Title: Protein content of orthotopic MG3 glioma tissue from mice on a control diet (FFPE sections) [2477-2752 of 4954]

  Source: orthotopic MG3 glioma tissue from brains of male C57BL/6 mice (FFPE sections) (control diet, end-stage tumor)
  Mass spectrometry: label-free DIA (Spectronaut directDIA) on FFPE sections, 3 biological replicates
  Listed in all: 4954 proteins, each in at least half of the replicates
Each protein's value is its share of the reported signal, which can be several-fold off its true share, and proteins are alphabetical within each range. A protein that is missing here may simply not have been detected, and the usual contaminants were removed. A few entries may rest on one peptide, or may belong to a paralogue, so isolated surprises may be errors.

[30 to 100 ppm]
  Abhd10
  Agap3
  Agrn
  Ak4
  Akr7a2
  Alad
  Ampd3
  Anapc5
  Ank1
  Ap3m1
  Ap3s2
  Arfip2
  Arl6ip1
  Armcx3
  Asgr1
  Babam1
  Bola2
  Brox
  C2cd2l
  Cadm4
  Casp7
  Cbr4
  Ccdc177
  Cd81
  Cdc16
  Chtop
  Cisd2
  Clasp1
  Coil
  Commd10
  Comt
  Cops7a
  Coro2b
  Cpsf3
  Crat
  Creb1
  Crym
  Csnk1a1
  Ctnna1
  Ctnnd2
  Cul4a
  Cul5
  Cyp2a12
  Cyp3a11
  Dab2
  Dctn5
  Dcun1d4/Dcun1d5
  Ddi2
  Ddx18
  Ddx47
  Dhrs7
  Dhrs7b
  Dnajb1
  Dnajb6
  Dnajc7
  Dnajc9
  Dnmt1
  Dock9
  Echdc1
  Ecsit
  Eea1
  Eif2b4
  Eif4g3
  Eif6
  Emc10
  Eml4
  Ensa
  Eppk1
  Eps15
  Eri3
  Esyt1
  Fads2
  Fbn2
  Fbxo7
  Fip1l1
  Fkbp5
  Fkbp8
  Fmr1
  Fry
  Gdpd1
  Gga3
  Gipc1
  Glyr1
  Golph3
  Golt1b
  Gpcpd1
  Gprc5b
  Gstk1
  Gtf2f1
  H2-DMb1
  Haao
  Hat1
  Hdac6
  Hddc2
  Hexim1
  Hgd
  Hk2
  Hmgn3
  Hrg
  Hsd11b1
  Iah1
  Ifit1
  Ighg2b
  Igsf21
  Ilkap
  Irf2bp1
  Irf2bpl
  Itpr1
  Jpt1
  Kct2
  Kif3a
  Klc1
  Klc2
  Klhl9/Klhl13
  Ktn1
  Kyat3
  Kynu
  Lamb1
  Lamtor2
  Lbr
  Lin7b
  Lipa
  Lrrc4c
  Lrrc57
  Lsm5
  Lsp1
  Luc7l2
  Map2k4
  Mark2
  Mccc2
  Mgst1
  Mmab
  Mms19
  Mrpl16
  Mrpl28
  Mrpl39
  Mrpl4
  Mrpl47
  Mrpl55
  Mrpl58
  Mrps26
  Mrps27
  Mtarc1
  Mtmr9
  Mtss2
  Mzt2
  Naa25
  Ncbp2
  Nckipsd
  Ncln
  Ndrg1
  Ndufa11
  Ndufb8
  Nfyc
  Nlgn1
  Nnt
  Nop2
  Npl
  Nptx2
  Nrdc
  Nucb2
  Nudcd2
  Nudt10/Nudt11
  Nup98
  Nutf2
  Nxn
  Oasl2
  Obscn
  Oga
  Ogfr
  Opa1
  Opa3
  Os9
  Osbpl9
  Pck1
  Pcyt1a
  Pcyt2
  Pdcd11
  Pde1b
  Pds5b
  Pip4k2c
  Pklr
  Plekhb1
  Plpbp
  Pmpca
  Pnpt1
  Polr2g
  Polr2h
  Ppfibp1
  Ppil1
  Ppm1b
  Ppp1r14b
  Ppp1r18
  Ppp6c
  Prkag1
  Prkag2
  Prkra
  Prpf38a
  Prps2
  Prpsap1
  Prrc2a
  Prrx1
  Psmf1
  Ptpra
  Ptprd
  Pus1
  Pygl
  Q6PIU9 – Uncharacterized protein FLJ45252 homolog
  Rbm12
  Rfc2
  Rgs10
  Rmdn3
  Rpa3
  Rps6ka3
  Rrs1
  S100a9
  Sbno1
  Sel1l
  Sgpl1
  Sh3bgrl3
  Slc25a1
  Slc27a4
  Slc30a1
  Slc39a10
  Smad2
  Smarca4
  Smarcb1
  Smarcc2
  Snw1
  Snx15
  Snx9
  Sorcs2
  Spats2
  Specc1
  Srprb
  Strn
  Stum
  Sumf2
  Sv2b
  Tfrc
  Thumpd1
  Timm10
  Tiprl
  Tmed5
  Tmem106b
  Tmem258
  Tmem65
  Tmprss11g
  Tmx4
  Tns3
  Tpp1
  Ttc1
  Ubac2
  Ube2g1
  Ube2q1/Ube2q2
  Ube3a
  Ube3c
  Ubfd1
  Ubr4
  Ufm1
  Ugt2b17
  Usp10
  Usp39
  Usp46
  Vkorc1l1
  Vps11
  Vti1b
  Vwa8
  Washc1
  Wdr26
  Wdr7
  Wdr82
  Wipf2
  Wipf3
  Wipi2
  Ythdf3